== Bacteroides thetaiotaomicron ackA (Acetate kinase) ==

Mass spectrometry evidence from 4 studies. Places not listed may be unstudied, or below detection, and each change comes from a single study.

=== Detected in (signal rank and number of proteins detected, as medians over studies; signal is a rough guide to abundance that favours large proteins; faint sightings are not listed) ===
  cultured cells (Bacteroides thetaiotaomicron with Agathobacter rectalis) | no. 140 of 2000 (1 study)
  cultured cells | no. 180 of 1900 (4 studies, 71 to 560)

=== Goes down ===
  Bacteroides thetaiotaomicron VPI-5482 cultures in minimal medium | egg-white protein vs yeast protein as sole carbon source | 1.7-fold (n=4)
  whole cells of Bacteroides thetaiotaomicron VPI-5482 | rokA (glucokinase) deletion vs wild type | 1.9-fold (n=5)
  whole cells of Bacteroides thetaiotaomicron VPI-5482 | rokA deletion in ppGpp0 background vs ppGpp0 alone | 1.6-fold (n=6)